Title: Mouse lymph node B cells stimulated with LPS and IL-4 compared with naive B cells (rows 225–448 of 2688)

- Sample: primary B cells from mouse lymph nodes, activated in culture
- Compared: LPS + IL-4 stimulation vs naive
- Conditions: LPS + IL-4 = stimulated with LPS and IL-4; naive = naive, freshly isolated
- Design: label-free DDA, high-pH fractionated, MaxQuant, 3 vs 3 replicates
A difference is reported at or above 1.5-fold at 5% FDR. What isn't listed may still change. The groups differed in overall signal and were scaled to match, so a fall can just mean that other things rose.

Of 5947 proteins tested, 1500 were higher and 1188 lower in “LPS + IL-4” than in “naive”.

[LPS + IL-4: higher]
Irf7 (Interferon regulatory factor 7) [P70434]: 12x; Ifit1 (Antiviral innate immune response effector IFIT1) [Q64282]: 12x; Aamp (Angio-associated migratory cell protein) [J3QN89]: 12x; B4galt1 (Beta-1,4-galactosyltransferase 1) [P15535]: 12x; Coq8b (Atypical kinase COQ8B, mitochondrial) [Q566J8]: 12x; Pmvk (Phosphomevalonate kinase) [Q9D1G2]: 12x; Slc3a2 (Amino acid transporter heavy chain SLC3A2) [P10852]: 12x; Isg15 (Ubiquitin-like protein ISG15) [Q64339]: 12x; Fem1aa/Fem1al (Protein fem-1 homolog A-A) [Q9Z2G1]: 11x; Il4i1 (L-amino-acid oxidase) [O09046]: 11x.
Mki67 (Proliferation marker protein Ki-67) [E9PVX6]: 11x; Slc25a17 (Peroxisomal membrane protein PMP34) [O70579]: 11x; Ahsa2 (Activator of 90 kDa heat shock protein ATPase homolog 2) [Q8N9S3]: 11x; Dut (Deoxyuridine 5'-triphosphate nucleotidohydrolase) [Q9CQ43]: 11x; Idi1 (Isopentenyl-diphosphate Delta-isomerase 1) [P58044]: 11x; Ubap2 (Ubiquitin-associated protein 2) [Q91VX2]: 11x; Gpn3 (GPN-loop GTPase 3) [Q9D3W4]: 11x; Otud5 (OTU domain-containing protein 5) [Q3U2S4]: 11x; Mvd (Diphosphomevalonate decarboxylase) [Q99JF5]: 11x; Ftsj3 (pre-rRNA 2'-O-ribose RNA methyltransferase FTSJ3) [Q9DBE9]: 11x.
Ltv1 (Protein LTV1 homolog) [Q6NSQ7]: 11x; Oasl1 (2'-5'-oligoadenylate synthase-like protein 1) [Q8VI94]: 11x; Smc4 (Structural maintenance of chromosomes protein 4) [Q8CG47]: 11x; Pola1 (DNA polymerase alpha catalytic subunit) [P33609]: 11x; Snx29 (Sorting nexin-29) [Q9D3S3]: 10x; Thada (tRNA (32-2'-O)-methyltransferase regulator THADA) [A8C756]: 10x; Eno3 (Beta-enolase) [P21550]: 10x; Polrmt (DNA-directed RNA polymerase, mitochondrial) [Q8BKF1]: 10x; Slc38a2 (Sodium-coupled neutral amino acid symporter 2) [Q8CFE6]: 10x; Ppp1r14b (Protein phosphatase 1 regulatory subunit 14B) [Q62084]: 10x.
Nob1 (RNA-binding protein NOB1) [Q8BW10]: 10x; Eif2ak2 (Interferon-induced, double-stranded RNA-activated protein kinase) [Q03963]: 9.9x; Ybx3 (Y-box-binding protein 3) [Q9JKB3]: 9.9x; Riok2 (Serine/threonine-protein kinase RIO2) [Q9CQS5]: 9.8x; Cyth4 (Cytohesin-4) [Q80YW0]: 9.8x; Polr1b (DNA-directed RNA polymerase I subunit RPA2) [P70700]: 9.7x; Ascc2 (Activating signal cointegrator 1 complex subunit 2) [Q91WR3]: 9.4x; Bicd2 (Protein bicaudal D homolog 2) [Q921C5]: 9.3x; Pdp2 ([Pyruvate dehydrogenase [acetyl-transferring]]-phosphatase 2, mitochondrial) [Q504M2]: 9.1x; Mrpl44 (Large ribosomal subunit protein mL44) [Q9CY73]: 8.9x.
Dnaaf5 (Dynein axonemal assembly factor 5) [B9EJR8]: 8.9x; Inf2 (Inverted formin-2) [Q0GNC1]: 8.8x; Mdn1 (Midasin) [A2ANY6]: 8.8x; Txndc15 (Thioredoxin domain-containing protein 15) [Q6P6J9]: 8.7x; Eri1 (3'-5' exoribonuclease 1) [Q7TMF2]: 8.7x; Tsr3 (18S rRNA aminocarboxypropyltransferase) [Q5HZH2]: 8.6x; Ankrd17 (Ankyrin repeat domain-containing protein 17) [Q99NH0]: 8.5x; Csde1 (Cold shock domain-containing protein E1) [Q91W50]: 8.5x; Tdg (G/T mismatch-specific thymine DNA glycosylase) [P56581]: 8.5x; P01636 (Ig kappa chain V-V region MOPC 149): 8.5x.
Grn (Progranulin) [P28798]: 8.5x; Srm (Spermidine synthase) [Q64674]: 8.4x; Slfn8 (Schlafen family member 8) [B1ARD8]: 8.4x; Ttf2 (Transcription termination factor 2) [Q5NC05]: 8.4x; Slc7a1 (High affinity cationic amino acid transporter 1) [Q09143]: 8.3x; Ammecr1l (AMMECR1-like protein) [Q8JZZ6]: 8.3x; Pinx1 (PIN2/TERF1-interacting telomerase inhibitor 1) [Q9CZX5]: 8.3x; Il2rg (Cytokine receptor common subunit gamma) [P34902]: 8.2x; Mrps5 (Small ribosomal subunit protein uS5m) [Q99N87]: 8.2x; Arhgap6 (Rho GTPase-activating protein 6) [O54834]: 8x.
Nr2c2ap (Nuclear receptor 2C2-associated protein) [Q3TV70]: 8x; Twnk (Twinkle mtDNA helicase) [Q8CIW5]: 8x; Jtb (Protein JTB) [O88824]: 7.9x; Tnfrsf13b (Tumor necrosis factor receptor superfamily member 13B) [Q9ET35]: 7.9x; Kdm4a (Lysine-specific demethylase 4A) [Q8BW72]: 7.9x; Ddx49 (Probable ATP-dependent RNA helicase DDX49) [Q4FZF3]: 7.9x; Wdfy2 (WD repeat and FYVE domain-containing protein 2) [Q8BUB4]: 7.8x; Noa1 (Nitric oxide-associated protein 1) [Q9JJG9]: 7.8x; Clpb (Mitochondrial disaggregase) [Q60649]: 7.7x; Rif1 (Telomere-associated protein RIF1) [Q6PR54]: 7.7x.
Nsdhl (Sterol-4-alpha-carboxylate 3-dehydrogenase, decarboxylating) [Q9R1J0]: 7.7x; Os9 (Protein OS-9) [Q8K2C7]: 7.7x; Nsa2 (Ribosome biogenesis protein NSA2 homolog) [Q9CR47]: 7.7x; Dusp11 (RNA/RNP complex-1-interacting phosphatase) [Q6NXK5]: 7.6x; Ube2l6 (Ubiquitin/ISG15-conjugating enzyme E2 L6) [Q9QZU9]: 7.6x; Psat1 (Phosphoserine aminotransferase) [Q99K85]: 7.6x.

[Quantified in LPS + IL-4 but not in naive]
Prrc2b (Protein PRRC2B) [Q7TPM1]: 3/3 replicates; Kif20a (Kinesin-like protein KIF20A) [P97329]: 3/3 replicates; Alkbh8 (tRNA (carboxymethyluridine(34)-5-O)-methyltransferase ALKBH8) [Q80Y20]: 3/3 replicates; Pole2 (DNA polymerase epsilon subunit 2) [O54956]: 3/3 replicates; Ambra1 (Activating molecule in BECN1-regulated autophagy protein 1) [A2AH22]: 3/3 replicates; Mcpt4 (Mast cell protease 4) [P21812]: 3/3 replicates; Appbp2 (Amyloid protein-binding protein 2) [Q9DAX9]: 3/3 replicates; Ak6 (Adenylate kinase isoenzyme 6) [Q8VCP8]: 3/3 replicates; Rcn1 (Reticulocalbin-1) [Q05186]: 3/3 replicates; Ormdl2 (ORM1-like protein 2) [Q9CQZ0]: 3/3 replicates; Zfand5 (AN1-type zinc finger protein 5) [O88878]: 3/3 replicates; Il2ra (Interleukin-2 receptor subunit alpha) [P01590]: 3/3 replicates; Cdc45 (Cell division control protein 45 homolog) [Q9Z1X9]: 3/3 replicates.
Tacc3 (Transforming acidic coiled-coil-containing protein 3) [Q9JJ11]: 3/3 replicates; Klhdc2 (Kelch domain-containing protein 2) [Q4G5Y1]: 3/3 replicates; Incenp (Inner centromere protein) [Q9WU62]: 3/3 replicates; Prmt6 (Protein arginine N-methyltransferase 6) [Q6NZB1]: 3/3 replicates; Ndufa3 (NADH dehydrogenase [ubiquinone] 1 alpha subcomplex subunit 3) [Q9CQ91]: 3/3 replicates; Usp33 (Ubiquitin carboxyl-terminal hydrolase 33) [Q8R5K2]: 3/3 replicates; Gcat (2-amino-3-ketobutyrate coenzyme A ligase, mitochondrial) [O88986]: 3/3 replicates; Pltp (Phospholipid transfer protein) [P55065]: 3/3 replicates; Tyms (Thymidylate synthase) [P07607]: 3/3 replicates; Coa5 (Cytochrome c oxidase assembly factor 5) [Q99M07]: 3/3 replicates; Twsg1 (Twisted gastrulation protein homolog 1) [Q9EP52]: 3/3 replicates; Mib1 (E3 ubiquitin-protein ligase MIB1) [Q80SY4]: 3/3 replicates; Stau2 (Double-stranded RNA-binding protein Staufen homolog 2) [Q8CJ67]: 3/3 replicates.
Elovl5 (Very long chain fatty acid elongase 5) [Q8BHI7]: 3/3 replicates; Fignl1 (Fidgetin-like protein 1) [Q8BPY9]: 3/3 replicates; Mcm10 (Protein MCM10 homolog) [Q0VBD2]: 3/3 replicates; Tipin (TIMELESS-interacting protein) [Q91WA1]: 3/3 replicates; Paat (ATPase PAAT) [Q9D2Q3]: 3/3 replicates; Gins1 (DNA replication complex GINS protein PSF1) [Q9CZ15]: 3/3 replicates; Abcc1 (Multidrug resistance-associated protein 1) [O35379]: 3/3 replicates; Mlf2 (Myeloid leukemia factor 2) [Q99KX1]: 3/3 replicates; Pmf1 (Polyamine-modulated factor 1) [Q9CPV5]: 3/3 replicates; Q3TEI4 (Uncharacterized protein C15orf39 homolog): 3/3 replicates; Dot1l (Histone-lysine N-methyltransferase, H3 lysine-79 specific) [Q6XZL8]: 3/3 replicates; Edrf1 (Erythroid differentiation-related factor 1) [Q6GQV7]: 3/3 replicates; Ccnb1 (G2/mitotic-specific cyclin-B1) [P24860]: 3/3 replicates.
Dtl (Denticleless protein homolog) [Q3TLR7]: 3/3 replicates; Ncapg2 (Condensin-2 complex subunit G2) [Q6DFV1]: 3/3 replicates; Bend3 (BEN domain-containing protein 3) [Q6PAL0]: 3/3 replicates; Cox10 (Protoheme IX farnesyltransferase, mitochondrial) [Q8CFY5]: 3/3 replicates; Slc15a3 (Solute carrier family 15 member 3) [Q8BPX9]: 3/3 replicates; Spdl1 (Protein Spindly) [Q923A2]: 3/3 replicates; Gins4 (DNA replication complex GINS protein SLD5) [Q99LZ3]: 3/3 replicates; Ca13 (Carbonic anhydrase 13) [Q9D6N1]: 3/3 replicates; Mlkl (Mixed lineage kinase domain-like protein) [Q9D2Y4]: 3/3 replicates; Fmnl3 (Formin-like protein 3) [Q6ZPF4]: 3/3 replicates; Mvk (Mevalonate kinase) [Q9R008]: 3/3 replicates; Utp14b (U3 small nucleolar RNA-associated protein 14 homolog B) [Q6EJB6]: 3/3 replicates; Asf1b (Histone chaperone ASF1B) [Q9DAP7]: 3/3 replicates.
Kdelr2 (ER lumen protein-retaining receptor 2) [Q9CQM2]: 3/3 replicates; Pmm1 (Phosphomannomutase 1) [O35621]: 3/3 replicates; Mybl2 (Myb-related protein B) [P48972]: 3/3 replicates; Znf281 (Zinc finger protein 281) [Q99LI5]: 3/3 replicates; Cdca8 (Borealin) [Q8BHX3]: 3/3 replicates; Zbtb38 (Zinc finger and BTB domain-containing protein 38) [Q3LR78]: 3/3 replicates; Minpp1 (Multiple inositol polyphosphate phosphatase 1) [Q9Z2L6]: 3/3 replicates; Dnph1 (5-hydroxymethyl-dUMP N-hydrolase) [Q80VJ3]: 3/3 replicates; Pex13 (Peroxisomal membrane protein PEX13) [Q9D0K1]: 3/3 replicates; Alkbh6 (Probable RNA/DNA demethylase ALKBH6) [Q8K2U2]: 3/3 replicates; Zfand3 (AN1-type zinc finger protein 3) [Q497H0]: 3/3 replicates; Rad51ap1 (RAD51-associated protein 1) [Q8C551]: 3/3 replicates; Mreg (Melanoregulin) [Q6NVG5]: 3/3 replicates.
Yipf1 (Protein YIPF1) [Q91VU1]: 3/3 replicates; Gmnn (Geminin) [O88513]: 3/3 replicates; DSCC1 (Sister chromatid cohesion protein DCC1) [Q14AI0]: 3/3 replicates; Trdmt1 (tRNA (cytosine(38)-C(5))-methyltransferase) [O55055]: 3/3 replicates; Hdac4 (Histone deacetylase 4) [Q6NZM9]: 3/3 replicates; Slc23a2 (Solute carrier family 23 member 2) [Q9EPR4]: 3/3 replicates; Sh2d2a (SH2 domain-containing protein 2A) [Q9QXK9]: 3/3 replicates; Cry1 (Cryptochrome-1) [P97784]: 3/3 replicates.

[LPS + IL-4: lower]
Tk2 (Thymidine kinase 2, mitochondrial) [Q9R088]: 5.9x; Zfp41 (Zinc finger protein 41) [Q02526]: 5.8x; Slc25a24 (Mitochondrial adenyl nucleotide antiporter SLC25A24) [Q8BMD8]: 5.8x; Tecpr1 (Tectonin beta-propeller repeat-containing protein 1) [Q80VP0]: 5.8x; Ddah2 (Putative hydrolase DDAH2) [Q99LD8]: 5.7x; Hck (Tyrosine-protein kinase HCK) [P08103]: 5.7x; Pold4 (DNA polymerase delta subunit 4) [Q9CWP8]: 5.7x; Hbb-b1/Hbb-b2 (Hemoglobin subunit beta-1) [P02088]: 5.7x; Ampd3 (AMP deaminase 3) [O08739]: 5.7x; Arrb1 (Beta-arrestin-1) [Q8BWG8]: 5.7x; Phf1 (PHD finger protein 1) [Q9Z1B8]: 5.6x; Ttc38 (Tetratricopeptide repeat protein 38) [A3KMP2]: 5.6x; Sdf2 (Stromal cell-derived factor 2) [Q9DCT5]: 5.6x; Hdac7 (Histone deacetylase 7) [Q8C2B3]: 5.6x; Rassf5 (Ras association domain-containing protein 5) [Q5EBH1]: 5.6x; Dapk3 (Death-associated protein kinase 3) [O54784]: 5.6x; Znf787 (Zinc finger protein 787) [Q8BIF9]: 5.6x; Sf3b5 (Splicing factor 3B subunit 5) [Q923D4]: 5.5x; Slc66a3 (Solute carrier family 66 member 3) [Q8C6U2]: 5.5x.
Rras (Ras-related protein R-Ras) [P10833]: 5.5x; Kbtbd11 (Kelch repeat and BTB domain-containing protein 11) [Q8BNW9]: 5.5x; Cpm (Carboxypeptidase M) [Q80V42]: 5.4x; Hycc1 (Hyccin) [Q6P9N1]: 5.4x; Vezf1 (Vascular endothelial zinc finger 1) [Q5SXC4]: 5.4x; Hmgb2 (High mobility group protein B2) [P30681]: 5.3x; Foxo1 (Forkhead box protein O1) [Q9R1E0]: 5.3x; Nlrc4 (NLR family CARD domain-containing protein 4) [Q3UP24]: 5.3x; Cntrob (Centrobin) [Q8CB62]: 5.3x; Cep95 (Centrosomal protein of 95 kDa) [Q8BVV7]: 5.3x; Itprip (Inositol 1,4,5-trisphosphate receptor-interacting protein) [Q3TNL8]: 5.3x; Nin (Ninein) [Q61043]: 5.3x; Tmem243 (Transmembrane protein 243, mitochondrial) [B2RVB9]: 5.2x; Smarca2 (SWI/SNF-related matrix-associated actin-dependent regulator of chromatin subfamily A member 2) [Q6DIC0]: 5.1x; Q8K039 (Uncharacterized protein KIAA1143 homolog): 5.1x; Cyb5a (Cytochrome b5) [P56395]: 5x; Srpk3 (SRSF protein kinase 3) [Q9Z0G2]: 5x; Bicral (BRD4-interacting chromatin-remodeling complex-associated protein-like) [Q8CHH5]: 5x; Lin54 (Protein lin-54 homolog) [Q571G4]: 4.9x.
Myl1 (Myosin light chain 1/3, skeletal muscle isoform) [P05977]: 4.9x; Nfkbie (NF-kappa-B inhibitor epsilon) [O54910]: 4.9x; Sord (Sorbitol dehydrogenase) [Q64442]: 4.9x; Adss1 (Adenylosuccinate synthetase isozyme 1) [P28650]: 4.8x; Ubac2 (Ubiquitin-associated domain-containing protein 2) [Q8R1K1]: 4.8x; Atox1 (Copper transport protein ATOX1) [O08997]: 4.8x; Copz1 (Coatomer subunit zeta-1) [P61924]: 4.7x; Selenbp1/Selenbp2 (Methanethiol oxidase) [P17563]: 4.7x; Nrm (Nurim) [Q8VC65]: 4.6x; Crtc3 (CREB-regulated transcription coactivator 3) [Q91X84]: 4.6x; Rgs14 (Regulator of G-protein signaling 14) [P97492]: 4.6x; Coq8a (Atypical kinase COQ8A, mitochondrial) [Q60936]: 4.6x; Rbbp9 (Serine hydrolase RBBP9) [O88851]: 4.6x; Fgr (Tyrosine-protein kinase Fgr) [P14234]: 4.6x; Abi3 (ABI gene family member 3) [Q8BYZ1]: 4.6x; Ttc7a (Tetratricopeptide repeat protein 7A) [Q8BGB2]: 4.5x; Crat (Carnitine O-acetyltransferase) [P47934]: 4.5x; Dynlt3 (Dynein light chain Tctex-type 3) [P56387]: 4.5x; Naga (Alpha-N-acetylgalactosaminidase) [Q9QWR8]: 4.5x.
Zer1 (Protein zer-1 homolog) [Q80ZJ6]: 4.5x; Klhl14 (Kelch-like protein 14) [Q69ZK5]: 4.4x; Tmsb10 (Thymosin beta-10) [Q6ZWY8]: 4.4x; Mast4 (Microtubule-associated serine/threonine-protein kinase 4) [Q811L6]: 4.4x; Rab2b (Ras-related protein Rab-2B) [P59279]: 4.4x; Pdcd4 (Programmed cell death protein 4) [Q61823]: 4.4x; Slc12a6 (Solute carrier family 12 member 6) [Q924N4]: 4.4x; Nfkbia (NF-kappa-B inhibitor alpha) [Q9Z1E3]: 4.4x; Afg1l (AFG1-like ATPase) [Q3V384]: 4.4x; Fgd3 (FYVE, RhoGEF and PH domain-containing protein 3) [O88842]: 4.4x; Ahnak (AHNAK nucleoprotein) [E9Q616]: 4.4x; Ap3s1 (AP-3 complex subunit sigma-1) [Q9DCR2]: 4.4x; Glrx5 (Glutaredoxin-related protein 5, mitochondrial) [Q80Y14]: 4.4x; Tsc1 (Hamartin) [Q9EP53]: 4.3x; Timm10 (Mitochondrial import inner membrane translocase subunit Tim10) [P62073]: 4.3x; Nr2c2 (Nuclear receptor subfamily 2 group C member 2) [P49117]: 4.3x; Trim59 (Tripartite motif-containing protein 59) [Q922Y2]: 4.3x; Znf22 (Zinc finger protein 22) [Q9ERU3]: 4.3x.